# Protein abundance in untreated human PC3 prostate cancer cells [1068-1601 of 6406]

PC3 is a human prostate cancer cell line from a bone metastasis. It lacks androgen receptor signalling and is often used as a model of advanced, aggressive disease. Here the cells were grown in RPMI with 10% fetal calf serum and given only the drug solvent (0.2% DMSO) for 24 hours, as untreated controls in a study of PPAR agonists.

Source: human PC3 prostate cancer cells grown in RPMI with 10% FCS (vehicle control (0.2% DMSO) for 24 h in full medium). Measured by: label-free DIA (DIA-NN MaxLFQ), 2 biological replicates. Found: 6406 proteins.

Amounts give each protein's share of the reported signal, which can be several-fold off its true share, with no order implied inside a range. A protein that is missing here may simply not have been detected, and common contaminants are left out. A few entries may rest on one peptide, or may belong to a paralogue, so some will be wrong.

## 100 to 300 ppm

| gene name | description |
| --- | --- |
| ABCF2 | ATP-binding cassette sub-family F member 2 |
| ABHD10 | Palmitoyl-protein thioesterase ABHD10, mitochondrial |
| ACADM | Medium-chain specific acyl-CoA dehydrogenase, mitochondrial |
| ACP1 | Low molecular weight phosphotyrosine protein phosphatase |
| ACSL3 | Fatty acid CoA ligase Acsl3 |
| ACTBL2 | Beta-actin-like protein 2 |
| ADAR | Double-stranded RNA-specific adenosine deaminase |
| ADISSP | Adipose-secreted signaling protein |
| ADSS2 | Adenylosuccinate synthetase isozyme 2 |
| AFG3L2 | Mitochondrial inner membrane m-AAA protease component AFG3L2 |
| AGFG1 | Arf-GAP domain and FG repeat-containing protein 1 |
| AKR1A1 | Aldo-keto reductase family 1 member A1 |
| AMPD2 | AMP deaminase 2 |
| ANPEP | Aminopeptidase N |
| AP1B1 | AP-1 complex subunit beta-1 |
| ARFGAP2 | ADP-ribosylation factor GTPase-activating protein 2 |
| ARHGEF40 | Rho guanine nucleotide exchange factor 40 |
| ASF1B | Histone chaperone ASF1B |
| ASPH | Aspartyl/asparaginyl beta-hydroxylase |
| ATG3 | Ubiquitin-like-conjugating enzyme ATG3 |
| ATL3 | Atlastin-3 |
| ATP1B1 | Sodium/potassium-transporting ATPase subunit beta-1 |
| ATP5PD | ATP synthase peripheral stalk subunit d, mitochondrial |
| ATP6V1B2 | V-type proton ATPase subunit B, brain isoform |
| BAX | Apoptosis regulator BAX |
| BLVRA | Biliverdin reductase A |
| BTF3 | Transcription factor BTF3 |
| BUB3 | Mitotic checkpoint protein BUB3 |
| BYSL | Bystin |
| C3 | Complement C3 |
| CARS1 | Cysteine--tRNA ligase, cytoplasmic |
| CAST | Calpastatin |
| CBX1 | Chromobox protein homolog 1 |
| CCAR2 | Cell cycle and apoptosis regulator protein 2 |
| CCN1 | CCN family member 1 |
| CD46 | Membrane cofactor protein |
| CDH2 | Cadherin-2 |
| CHMP1A | Charged multivesicular body protein 1a |
| CHMP5 | Charged multivesicular body protein 5 |
| CHRAC1 | Chromatin accessibility complex protein 1 |
| CISD1 | CDGSH iron-sulfur domain-containing protein 1 |
| CKAP5 | Cytoskeleton-associated protein 5 |
| COMT | Catechol O-methyltransferase |
| COPS2 | COP9 signalosome complex subunit 2 |
| COPS7B | COP9 signalosome complex subunit 7b |
| COPS8 | COP9 signalosome complex subunit 8 |
| CPOX | Oxygen-dependent coproporphyrinogen-III oxidase, mitochondrial |
| CREB1 | Cyclic AMP-responsive element-binding protein 1 |
| CRKL | Crk-like protein |
| CSNK2A1 | Casein kinase II subunit alpha |
| CSRP1 | Cysteine and glycine-rich protein 1 |
| CUTA | Protein CutA |
| CYB5R1 | NADH-cytochrome b5 reductase 1 |
| CYCS | Cytochrome c |
| DDX18 | ATP-dependent RNA helicase DDX18 |
| DHRS7 | Dehydrogenase/reductase SDR family member 7 |
| DHX15 | ATP-dependent RNA helicase DHX15 |
| DHX30 | ATP-dependent RNA helicase DHX30 |
| DLGAP5 | Disks large-associated protein 5 |
| DNAJA3 | DnaJ homolog subfamily A member 3, mitochondrial |
| DNAJC19 | Mitochondrial import inner membrane translocase subunit TIM14 |
| DPP3 | Dipeptidyl peptidase 3 |
| DSP | Desmoplakin |
| DTD1 | D-aminoacyl-tRNA deacylase 1 |
| ECH1 | Delta(3,5)-Delta(2,4)-dienoyl-CoA isomerase, mitochondrial |
| ECI1 | Enoyl-CoA delta isomerase 1, mitochondrial |
| EIF2A | Eukaryotic translation initiation factor 2A |
| EIF5B | Eukaryotic translation initiation factor 5B |
| EPS15L1 | Epidermal growth factor receptor substrate 15-like 1 |
| ERGIC1 | Endoplasmic reticulum-Golgi intermediate compartment protein 1 |
| ERP44 | Endoplasmic reticulum resident protein 44 |
| ETF1 | Eukaryotic peptide chain release factor subunit 1 |
| FAH | Fumarylacetoacetase |
| FAM162A | Protein FAM162A |
| FIS1 | Mitochondrial fission 1 protein |
| FUT8 | Alpha-(1,6)-fucosyltransferase |
| GALK1 | Galactokinase |
| GFPT1 | Glutamine--fructose-6-phosphate aminotransferase [isomerizing] 1 |
| GLTP | Glycolipid transfer protein |
| GMDS | GDP-mannose 4,6 dehydratase |
| GMPPB | Mannose-1-phosphate guanylyltransferase catalytic subunit beta |
| GNAS | Guanine nucleotide-binding protein G(s) subunit alpha isoforms short |
| GPD1L | Glycerol-3-phosphate dehydrogenase 1-like protein |
| GPD2 | Glycerol-3-phosphate dehydrogenase, mitochondrial |
| GPHN | Gephyrin |
| GSTK1 | Glutathione S-transferase kappa 1 |
| GTF2I | General transcription factor II-I |
| GUK1 | Guanylate kinase |
| HADH | Hydroxyacyl-coenzyme A dehydrogenase, mitochondrial |
| HAX1 | HCLS1-associated protein X-1 |
| HCCS | Holocytochrome c-type synthase |
| HCFC1 | Host cell factor 1 |
| HGH1 | Protein HGH1 homolog |
| HLA-C | HLA class I histocompatibility antigen, C alpha chain |
| HMCN1 | Hemicentin-1 |
| HMGN2 | Non-histone chromosomal protein HMG-17 |
| HMOX2 | Heme oxygenase 2 |
| HNRNPH2 | Heterogeneous nuclear ribonucleoprotein H2 |
| HNRNPUL2 | Heterogeneous nuclear ribonucleoprotein U-like protein 2 |
| HSD17B12 | Very-long-chain 3-oxoacyl-CoA reductase |
| HSD17B4 | Peroxisomal multifunctional enzyme type 2 |
| HSDL2 | Hydroxysteroid dehydrogenase-like protein 2 |
| HSPBP1 | Hsp70-binding protein 1 |
| IARS1 | Isoleucine--tRNA ligase, cytoplasmic |
| IARS2 | Isoleucine--tRNA ligase, mitochondrial |
| IDH2 | Isocitrate dehydrogenase [NADP], mitochondrial |
| IKBIP | Inhibitor of nuclear factor kappa-B kinase-interacting protein |
| IL18 | Interleukin-18 |
| ILK | Scaffold protein ILK |
| IRF2BPL | Probable E3 ubiquitin-protein ligase IRF2BPL |
| IRF3 | Interferon regulatory factor 3 |
| IST1 | IST1 homolog |
| ITGA2 | Integrin alpha-2 |
| ITGA6 | Integrin alpha-6 |
| KARS1 | Lysine--tRNA ligase |
| KDM5C | Lysine-specific demethylase 5C |
| KLC2 | Kinesin light chain 2 |
| KPNA4 | Importin subunit alpha-3 |
| KPNA6 | Importin subunit alpha-7 |
| KTN1 | Kinectin |
| LAMB3 | Laminin subunit beta-3 |
| LAMTOR1 | Ragulator complex protein LAMTOR1 |
| LARP4 | La-related protein 4 |
| LARS1 | Leucine--tRNA ligase, cytoplasmic |
| LETM1 | Mitochondrial proton/calcium exchanger protein |
| LIMA1 | LIM domain and actin-binding protein 1 |
| LIN7C | Protein lin-7 homolog C |
| LNPK | Endoplasmic reticulum junction formation protein lunapark |
| LTA4H | Leukotriene A-4 hydrolase |
| MATR3 | Matrin-3 |
| MCM3 | DNA replication licensing factor MCM3 |
| ME1 | NADP-dependent malic enzyme |
| MEMO1 | Protein MEMO1 |
| MESD | LRP chaperone MESD |
| MIF | Macrophage migration inhibitory factor |
| MKI67 | Proliferation marker protein Ki-67 |
| MLEC | Malectin |
| MRPL11 | Large ribosomal subunit protein uL11m |
| MRPL38 | Large ribosomal subunit protein mL38 |
| MRPS35 | Small ribosomal subunit protein mS35 |
| MRTO4 | mRNA turnover protein 4 homolog |
| MTA2 | Metastasis-associated protein MTA2 |
| MTAP | S-methyl-5'-thioadenosine phosphorylase |
| MTCH2 | Mitochondrial carrier homolog 2 |
| MTHFD2 | Bifunctional methylenetetrahydrofolate dehydrogenase/cyclohydrolase, mitochondrial |
| MYH14 | Myosin-14 |
| MYO1B | Unconventional myosin-Ib |
| NAA15 | N-alpha-acetyltransferase 15, NatA auxiliary subunit |
| NAA50 | N-alpha-acetyltransferase 50 |
| NACC1 | Nucleus accumbens-associated protein 1 |
| NANS | N-acetylneuraminate-9-phosphate synthase |
| NAT10 | RNA cytidine acetyltransferase |
| NCKAP1 | Nck-associated protein 1 |
| NCOR2 | Nuclear receptor corepressor 2 |
| NDUFA10 | NADH dehydrogenase [ubiquinone] 1 alpha subcomplex subunit 10, mitochondrial |
| NDUFA13 | NADH dehydrogenase [ubiquinone] 1 alpha subcomplex subunit 13 |
| NEGR1 | Neuronal growth regulator 1 |
| NES | Nestin |
| NHP2 | H/ACA ribonucleoprotein complex subunit 2 |
| NIPSNAP2 | Protein NipSnap homolog 2 |
| NIT2 | Omega-amidase NIT2 |
| NOP56 | Nucleolar protein 56 |
| NPTN | Neuroplastin |
| NRBF2 | Nuclear receptor-binding factor 2 |
| NSDHL | Sterol-4-alpha-carboxylate 3-dehydrogenase, decarboxylating |
| NSUN2 | RNA cytosine C(5)-methyltransferase NSUN2 |
| NT5C2 | Cytosolic purine 5'-nucleotidase |
| NTPCR | Cancer-related nucleoside-triphosphatase |
| NUDCD1 | NudC domain-containing protein 1 |
| NUDCD3 | NudC domain-containing protein 3 |
| NUDT5 | ADP-sugar pyrophosphatase |
| NUP107 | Nuclear pore complex protein Nup107 |
| NUP35 | Nucleoporin NUP35 |
| NUP62 | Nuclear pore glycoprotein p62 |
| NUP93 | Nuclear pore complex protein Nup93 |
| NUP98 | Nuclear pore complex protein Nup98-Nup96 |
| NUTF2 | Nuclear transport factor 2 |
| OGDH | 2-oxoglutarate dehydrogenase complex component E1 |
| OTUD6B | Deubiquitinase OTUD6B |
| P4HA2 | Prolyl 4-hydroxylase subunit alpha-2 |
| PALM2AKAP2 | PALM2-AKAP2 fusion protein |
| PARD3 | Partitioning defective 3 homolog |
| PDHA1 | Pyruvate dehydrogenase E1 component subunit alpha, somatic form, mitochondrial |
| PDLIM5 | PDZ and LIM domain protein 5 |
| PDLIM7 | PDZ and LIM domain protein 7 |
| PEPD | Xaa-Pro dipeptidase |
| PFAS | Phosphoribosylformylglycinamidine synthase |
| PFKL | ATP-dependent 6-phosphofructokinase, liver type |
| PHF3 | PHD finger protein 3 |
| PIR | Pirin |
| PITRM1 | Presequence protease, mitochondrial |
| PKLR | Pyruvate kinase PKLR |
| PLBD2 | Putative phospholipase B-like 2 |
| PLD3 | 5'-3' exonuclease PLD3 |
| PLPBP | Pyridoxal phosphate homeostasis protein |
| PMM2 | Phosphomannomutase 2 |
| PNPO | Pyridoxine-5'-phosphate oxidase |
| PNPT1 | Polyribonucleotide nucleotidyltransferase 1, mitochondrial |
| POLR1B | DNA-directed RNA polymerase I subunit RPA2 |
| PPIH | Peptidyl-prolyl cis-trans isomerase H |
| PPME1 | Protein phosphatase methylesterase 1 |
| PPP1CC | Serine/threonine-protein phosphatase PP1-gamma catalytic subunit |
| PPP1R18 | Phostensin |
| PPP3CA | Protein phosphatase 3 catalytic subunit alpha |
| PPT1 | Palmitoyl-protein thioesterase 1 |
| PRDX4 | Peroxiredoxin-4 |
| PRKAA1 | 5'-AMP-activated protein kinase catalytic subunit alpha-1 |
| PRKACA | cAMP-dependent protein kinase catalytic subunit alpha |
| PRNP | Major prion protein |
| PRPF3 | U4/U6 small nuclear ribonucleoprotein Prp3 |
| PSMB3 | Proteasome subunit beta type-3 |
| PSMD10 | 26S proteasome non-ATPase regulatory subunit 10 |
| PSMD3 | 26S proteasome non-ATPase regulatory subunit 3 |
| PSMD5 | 26S proteasome non-ATPase regulatory subunit 5 |
| PSMF1 | Proteasome inhibitor PI31 subunit |
| PSMG1 | Proteasome assembly chaperone 1 |
| PSPH | Phosphoserine phosphatase |
| PTK2 | Focal adhesion kinase 1 |
| PTP4A2 | Protein tyrosine phosphatase type IVA 2 |
| PTPA | Serine/threonine-protein phosphatase 2A activator |
| PTPN11 | Tyrosine-protein phosphatase non-receptor type 11 |
| PUM1 | Pumilio homolog 1 |
| RAB14 | Ras-related protein Rab-14 |
| RAB18 | Ras-related protein Rab-18 |
| RAB5B | Ras-related protein Rab-5B |
| RAB8A | Ras-related protein Rab-8A |
| RAC2 | Ras-related C3 botulinum toxin substrate 2 |
| RAD23A | UV excision repair protein RAD23 homolog A |
| RALYL | RNA-binding Raly-like protein |
| RAP1B | Ras-related protein Rap-1b |
| RAP2B | Ras-related protein Rap-2b |
| RCC2 | Protein RCC2 |
| RCN2 | Reticulocalbin-2 |
| RDH11 | Retinol dehydrogenase 11 |
| RFC4 | Replication factor C subunit 4 |
| RHEB | GTP-binding protein Rheb |
| RIF1 | Telomere-associated protein RIF1 |
| RNMT | mRNA cap guanine-N(7) methyltransferase |
| RPL24 | Large ribosomal subunit protein eL24 |
| RPL26 | Large ribosomal subunit protein uL24 |
| RPL35A | Large ribosomal subunit protein eL33 |
| RPL36 | Large ribosomal subunit protein eL36 |
| RPL37A | Large ribosomal subunit protein eL43 |
| RPS21 | Small ribosomal subunit protein eS21 |
| RPS6KA1 | Ribosomal protein S6 kinase alpha-1 |
| RRP1B | Ribosomal RNA processing protein 1 homolog B |
| RRP9 | U3 small nucleolar RNA-interacting protein 2 |
| RRS1 | Ribosome biogenesis regulatory protein homolog |
| SBDS | Ribosome maturation protein SBDS |
| SCAMP3 | Secretory carrier-associated membrane protein 3 |
| SCARB2 | Lysosome membrane protein 2 |
| SCCPDH | Saccharopine dehydrogenase-like oxidoreductase |
| SDF2L1 | Stromal cell-derived factor 2-like protein 1 |
| SDHA | Succinate dehydrogenase [ubiquinone] flavoprotein subunit, mitochondrial |
| SEC23B | Protein transport protein Sec23B |
| SEC61A1 | Protein transport protein Sec61 subunit alpha isoform 1 |
| SEPTIN11 | Septin-11 |
| SF3A2 | Splicing factor 3A subunit 2 |
| SF3B2 | Splicing factor 3B subunit 2 |
| SF3B4 | Splicing factor 3B subunit 4 |
| SFXN3 | Sideroflexin-3 |
| SH3GLB1 | Endophilin-B1 |
| SLC3A2 | Amino acid transporter heavy chain SLC3A2 |
| SMAD3 | Mothers against decapentaplegic homolog 3 |
| SMTN | Smoothelin |
| SNRNP200 | U5 small nuclear ribonucleoprotein 200 kDa helicase |
| SNRPD1 | Small nuclear ribonucleoprotein Sm D1 |
| SNU13 | NHP2-like protein 1 |
| SNX1 | Sorting nexin-1 |
| SPAG9 | C-Jun-amino-terminal kinase-interacting protein 4 |
| SPCS2 | Signal peptidase complex subunit 2 |
| SPTBN1 | Spectrin beta chain, non-erythrocytic 1 |
| SQOR | Sulfide:quinone oxidoreductase, mitochondrial |
| SRSF3 | Serine/arginine-rich splicing factor 3 |
| SSR4 | Translocon-associated protein subunit delta |
| STOML2 | Stomatin-like protein 2, mitochondrial |
| STRIP1 | Striatin-interacting protein 1 |
| STX10 | Syntaxin-10 |
| SUCLA2 | Succinate--CoA ligase [ADP-forming] subunit beta, mitochondrial |
| SUCLG2 | Succinate--CoA ligase [GDP-forming] subunit beta, mitochondrial |
| SUGT1 | Protein SGT1 homolog |
| TES | Testin |
| TFAM | Transcription factor A, mitochondrial |
| THUMPD1 | THUMP domain-containing protein 1 |
| TIMM50 | Mitochondrial import inner membrane translocase subunit TIM50 |
| TIPRL | TIP41-like protein |
| TMX2 | Thioredoxin-related transmembrane protein 2 |
| TMX3 | Protein disulfide-isomerase TMX3 |
| TOMM22 | Mitochondrial import receptor subunit TOM22 homolog |
| TOMM40 | Mitochondrial import receptor subunit TOM40 homolog |
| TRMT10C | tRNA methyltransferase 10 homolog C |
| TRMT112 | Multifunctional methyltransferase subunit TRM112-like protein |
| TSPYL5 | Testis-specific Y-encoded-like protein 5 |
| TXLNA | Alpha-taxilin |
| U2AF1 | Splicing factor U2AF 35 kDa subunit |
| U2AF2 | Splicing factor U2AF 65 kDa subunit |
| UBA2 | SUMO-activating enzyme subunit 2 |
| UBL4A | Ubiquitin-like protein 4A |
| UBXN1 | UBX domain-containing protein 1 |
| UCHL3 | Ubiquitin carboxyl-terminal hydrolase isozyme L3 |
| UCK2 | Uridine-cytidine kinase 2 |
| VDAC3 | Non-selective voltage-gated ion channel VDAC3 |
| VPS29 | Vacuolar protein sorting-associated protein 29 |
| VRK1 | Serine/threonine-protein kinase VRK1 |
| WARS1 | Tryptophan--tRNA ligase, cytoplasmic |
| WASF2 | Actin-binding protein WASF2 |
| WASH3P/WASH2P | Putative WAS protein family homolog 3 |
| WBP2 | WW domain-binding protein 2 |
| YBX2 | Y-box-binding protein 2 |
| YKT6 | Synaptobrevin homolog YKT6 |
| ZFR | Zinc finger RNA-binding protein |
| ZFYVE19 | Abscission/NoCut checkpoint regulator |
| ZMPSTE24 | CAAX prenyl protease 1 homolog |
| ZPR1 | Zinc finger protein ZPR1 |

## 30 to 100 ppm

| symbol | protein name |
| --- | --- |
| ACOT13 | Acyl-coenzyme A thioesterase 13 |
| ADAM15 | Disintegrin and metalloproteinase domain-containing protein 15 |
| ADPRS | ADP-ribosylhydrolase ARH3 |
| ADSL | Adenylosuccinate lyase |
| AHNAK2 | Protein AHNAK2 |
| AKR7A2 | Aflatoxin B1 aldehyde reductase member 2 |
| ALDOC | Fructose-bisphosphate aldolase C |
| ANKRD30B | Ankyrin repeat domain-containing protein 30B |
| AP1M1 | AP-1 complex subunit mu-1 |
| APOBEC3C | DNA dC->dU-editing enzyme APOBEC-3C |
| APOO | MICOS complex subunit MIC26 |
| ARHGEF1 | Rho guanine nucleotide exchange factor 1 |
| ARMC1 | Armadillo repeat-containing protein 1 |
| ASPSCR1 | Tether containing UBX domain for GLUT4 |
| ATAD3B | ATPase family AAA domain-containing protein 3B |
| ATG12 | Ubiquitin-like protein ATG12 |
| ATP6AP1 | V-type proton ATPase subunit S1 |
| ATP6AP2 | Renin receptor |
| AUP1 | Lipid droplet-regulating VLDL assembly factor AUP1 |
| BAHCC1 | BAH and coiled-coil domain-containing protein 1 |
| BRI3BP | BRI3-binding protein |
| BRIX1 | Ribosome biogenesis protein BRX1 homolog |
| BROX | BRO1 domain-containing protein BROX |
| BSN | Protein bassoon |
| CAMK2D | Calcium/calmodulin-dependent protein kinase type II subunit delta |
| CAMK2G | Calcium/calmodulin-dependent protein kinase type II subunit gamma |
| CASP3 | Caspase-3 |
| CAV1 | Caveolin-1 |
| CC2D1A | Coiled-coil and C2 domain-containing protein 1A |
| CDCP1 | CUB domain-containing protein 1 |
| CDH24 | Cadherin-24 |
| CKMT1A | Creatine kinase U-type, mitochondrial |
| CLTB | Clathrin light chain B |
| CNPY2 | Protein canopy homolog 2 |
| COLGALT1 | Procollagen galactosyltransferase 1 |
| COPS5 | COP9 signalosome complex subunit 5 |
| COPS6 | COP9 signalosome complex subunit 6 |
| COX5B | Cytochrome c oxidase subunit 5B, mitochondrial |
| CPSF7 | Cleavage and polyadenylation specificity factor subunit 7 |
| CTDSPL2 | CTD small phosphatase-like protein 2 |
| CTPS1 | CTP synthase 1 |
| CUL2 | Cullin-2 |
| CYB5B | Cytochrome b5 type B |
| CYRIA | CYFIP-related Rac1 interactor A |
| DCK | Deoxycytidine kinase |
| DCPS | m7GpppX diphosphatase |
| DCTN3 | Dynactin subunit 3 |
| DERL1 | Derlin-1 |
| DHCR7 | 7-dehydrocholesterol reductase |
| DIAPH1 | Protein diaphanous homolog 1 |
| DNAJC7 | DnaJ homolog subfamily C member 7 |
| DNAJC8 | DnaJ homolog subfamily C member 8 |
| DNMT1 | DNA (cytosine-5)-methyltransferase 1 |
| DNPEP | Aspartyl aminopeptidase |
| DUT | Deoxyuridine 5'-triphosphate nucleotidohydrolase, mitochondrial |
| DYNC1LI2 | Cytoplasmic dynein 1 light intermediate chain 2 |
| EIF2D | Eukaryotic translation initiation factor 2D |
| EIF4E | Eukaryotic translation initiation factor 4E |
| ELOB | Elongin-B |
| ELOC | Elongin-C |
| EMC1 | ER membrane protein complex subunit 1 |
| EMC8 | ER membrane protein complex subunit 8 |
| ETHE1 | Persulfide dioxygenase ETHE1, mitochondrial |
| EXOC7 | Exocyst complex component 7 |
| FADD | FAS-associated death domain protein |
| FAM50A | Protein FAM50A |
| FDXR | NADPH:adrenodoxin oxidoreductase, mitochondrial |
| FERMT2 | Fermitin family homolog 2 |
| FKBP2 | Peptidyl-prolyl cis-trans isomerase FKBP2 |
| FOXK1 | Forkhead box protein K1 |
| GATAD2B | Transcriptional repressor p66-beta |
| GBA1 | Lysosomal acid glucosylceramidase |
| GFM1 | Elongation factor G, mitochondrial |
| GGH | Gamma-glutamyl hydrolase |
| GINS2 | DNA replication complex GINS protein PSF2 |
| GIPC1 | PDZ domain-containing protein GIPC1 |
| GLUD1 | Glutamate dehydrogenase 1, mitochondrial |
| GM2A | Ganglioside GM2 activator |
| GOLPH3L | Golgi phosphoprotein 3-like |
| GRN | Progranulin |
| GSR | Glutathione reductase, mitochondrial |
| HAGH | Hydroxyacylglutathione hydrolase, mitochondrial |
| HEXIM1 | Protein HEXIM1 |
| HPGD | 15-hydroxyprostaglandin dehydrogenase [NAD(+)] |
| HSPA1L | Heat shock 70 kDa protein 1-like |
| HTATIP2 | Protein HTATIP2 |
| IAH1 | Isoamyl acetate-hydrolyzing esterase 1 homolog |
| IDH3B | Isocitrate dehydrogenase [NAD] subunit beta, mitochondrial |
| IFIT3 | Interferon-induced protein with tetratricopeptide repeats 3 |
| IRGQ | Immunity-related GTPase family Q protein |
| IVD | Isovaleryl-CoA dehydrogenase, mitochondrial |
| JPT2 | Jupiter microtubule associated homolog 2 |
| KIF5B | Kinesin-1 heavy chain |
| LAMTOR3 | Ragulator complex protein LAMTOR3 |
| LANCL1 | Glutathione S-transferase LANCL1 |
| LARP1 | La-related protein 1 |
| LIPA | Lysosomal acid lipase/cholesteryl ester hydrolase |
| LPP | Lipoma-preferred partner |
| LRRFIP1 | Leucine-rich repeat flightless-interacting protein 1 |
| LUM | Lumican |
| MACROH2A2 | Core histone macro-H2A.2 |
| MAP1LC3B2/MAP1LC3B | Microtubule-associated protein 1 light chain 3 beta 2 |
| MAP2K1 | Dual specificity mitogen-activated protein kinase kinase 1 |
| MAP3K5 | Mitogen-activated protein kinase kinase kinase 5 |
| MAPKAPK2 | MAP kinase-activated protein kinase 2 |
| MCM2 | DNA replication licensing factor MCM2 |
| MCTS1 | Malignant T-cell-amplified sequence 1 |
| MGST1 | Microsomal glutathione S-transferase 1 |
| MGST2 | Microsomal glutathione S-transferase 2 |
| MMGT1 | ER membrane protein complex subunit 5 |
| MORF4L2 | Mortality factor 4-like protein 2 |
| MPDZ | Multiple PDZ domain protein |
| MPZL1 | Myelin protein zero-like protein 1 |
| MRPL46 | Large ribosomal subunit protein mL46 |
| MRPS16 | Small ribosomal subunit protein bS16m |
| MRPS23 | Small ribosomal subunit protein mS23 |
| MRRF | Ribosome-recycling factor, mitochondrial |
| MTPN | Myotrophin |
| MTX1 | Metaxin-1 |
| MTX2 | Metaxin-2 |
| MYO1C | Unconventional myosin-Ic |
| NDUFS3 | NADH dehydrogenase [ubiquinone] iron-sulfur protein 3, mitochondrial |
| NEDD8 | Ubiquitin-like protein NEDD8 |
| NOMO1 | BOS complex subunit NOMO1 |
| NOP16 | Nucleolar protein 16 |
| NOP58 | Nucleolar protein 58 |
| NPLOC4 | Nuclear protein localization protein 4 homolog |
| NQO2 | Ribosyldihydronicotinamide dehydrogenase [quinone] |
| NRP1 | Neuropilin-1 |
| NUP214 | Nuclear pore complex protein Nup214 |
| NUP58 | Nucleoporin p58/p45 |
| OPA1 | Dynamin-like GTPase OPA1, mitochondrial |
| ORMDL2 | ORM1-like protein 2 |
| OSBP | Oxysterol-binding protein 1 |
| PABPN1 | Polyadenylate-binding protein 2 |
| PACSIN2 | Protein kinase C and casein kinase substrate in neurons protein 2 |
| PAWR | PRKC apoptosis WT1 regulator protein |
| PDCL3 | Phosducin-like protein 3 |
| PDE12 | 2',5'-phosphodiesterase 12 |
| PES1 | Pescadillo homolog |
| PGM2 | Phosphopentomutase |
| PGM3 | Phosphoacetylglucosamine mutase |
| PGM5 | Phosphoglucomutase-like protein 5 |
| PITPNB | Phosphatidylinositol transfer protein beta isoform |
| PLOD1 | Procollagen-lysine,2-oxoglutarate 5-dioxygenase 1 |
| PLOD2 | Procollagen-lysine,2-oxoglutarate 5-dioxygenase 2 |
| PLP2 | Proteolipid protein 2 |
| PMPCB | Mitochondrial-processing peptidase subunit beta |
| POLDIP3 | Polymerase delta-interacting protein 3 |
| POLR2C | DNA-directed RNA polymerase II subunit RPB3 |
| POM121C | Nuclear envelope pore membrane protein POM 121C |
| PPAN | Suppressor of SWI4 1 homolog |
| PPP1R2 | Protein phosphatase inhibitor 2 |
| PPP2R5D | Serine/threonine-protein phosphatase 2A 56 kDa regulatory subunit delta isoform |
| PRPF31 | U4/U6 small nuclear ribonucleoprotein Prp31 |
| PRPS2 | Ribose-phosphate pyrophosphokinase 2 |
| PRPSAP2 | Phosphoribosyl pyrophosphate synthase-associated protein 2 |
| PSMD6 | 26S proteasome non-ATPase regulatory subunit 6 |
| PTRH2 | Peptidyl-tRNA hydrolase 2, mitochondrial |
| QSOX1 | Sulfhydryl oxidase 1 |
| RALA | Ras-related protein Ral-A |
| RANBP2 | E3 SUMO-protein ligase RanBP2 |
| RANBP3 | Ran-binding protein 3 |
| RBM12 | RNA-binding protein 12 |
| RBM17 | Splicing factor 45 |
| RBMS1 | RNA-binding motif, single-stranded-interacting protein 1 |
| RIC8A | Chaperone Ric-8A |
| RNF181 | E3 ubiquitin-protein ligase RNF181 |
| RPA1 | Replication protein A 70 kDa DNA-binding subunit |
| RPA3 | Replication protein A 14 kDa subunit |
| RPS28 | Small ribosomal subunit protein eS28 |
| RRBP1 | Ribosome-binding protein 1 |
| S100A2 | Protein S100-A2 |
| SACM1L | Phosphatidylinositol-3-phosphatase SAC1 |
| SAE1 | SUMO-activating enzyme subunit 1 |
| SCRN1 | Secernin-1 |
| SDHB | Succinate dehydrogenase [ubiquinone] iron-sulfur subunit, mitochondrial |
| SLC25A13 | Electrogenic aspartate/glutamate antiporter SLC25A13, mitochondrial |
| SLC7A5 | Large neutral amino acids transporter small subunit 1 |
| SMARCA5 | SWI/SNF-related matrix-associated actin-dependent regulator of chromatin subfamily A member 5 |
| SMARCD2 | SWI/SNF-related matrix-associated actin-dependent regulator of chromatin subfamily D member 2 |
| SMCHD1 | Structural maintenance of chromosomes flexible hinge domain-containing protein 1 |
| SNAP23 | Synaptosomal-associated protein 23 |
| SNRNP40 | U5 small nuclear ribonucleoprotein 40 kDa protein |
| SNRPE | Small nuclear ribonucleoprotein E |
| SNX3 | Sorting nexin-3 |
| SNX6 | Sorting nexin-6 |
| SPCS1 | Signal peptidase complex subunit 1 |
| SRP9 | Signal recognition particle 9 kDa protein |
| SRPRA | Signal recognition particle receptor subunit alpha |
| TACC1 | Transforming acidic coiled-coil-containing protein 1 |
| TCEA1 | Transcription elongation factor A protein 1 |
| TDRD3 | Tudor domain-containing protein 3 |
| TECR | Very-long-chain enoyl-CoA reductase |
| TFB2M | Dimethyladenosine transferase 2, mitochondrial |
| THYN1 | Thymocyte nuclear protein 1 |
| TK1 | Thymidine kinase, cytosolic |
| TOMM20 | Mitochondrial import receptor subunit TOM20 homolog |
| TP53RK | EKC/KEOPS complex subunit TP53RK |
| TPP1 | Tripeptidyl-peptidase 1 |
| TRAPPC8 | Trafficking protein particle complex subunit 8 |
| TRIP10 | Cdc42-interacting protein 4 |
| TRIQK | Triple QxxK/R motif-containing protein |
| TSNAX | Translin-associated protein X |
| TTC4 | Tetratricopeptide repeat protein 4 |
| TYMP | Thymidine phosphorylase |
| UBE2K | Ubiquitin-conjugating enzyme E2 K |
| UCHL5 | Ubiquitin carboxyl-terminal hydrolase isozyme L5 |
| UGP2 | UTP--glucose-1-phosphate uridylyltransferase |
| USO1 | General vesicular transport factor p115 |
| USP10 | Ubiquitin carboxyl-terminal hydrolase 10 |
| VPS25 | Vacuolar protein-sorting-associated protein 25 |
| VPS37B | Vacuolar protein sorting-associated protein 37B |
| WDHD1 | WD repeat and HMG-box DNA-binding protein 1 |
| WDR12 | Ribosome biogenesis protein WDR12 |
| XPOT | Exportin-T |
| YES1 | Tyrosine-protein kinase Yes |
| ZC3H14 | Zinc finger CCCH domain-containing protein 14 |
| ZC3HAV1 | Zinc finger CCCH-type antiviral protein 1 |
| ZWINT | Outer kinetochore KNL1 complex subunit ZWINT |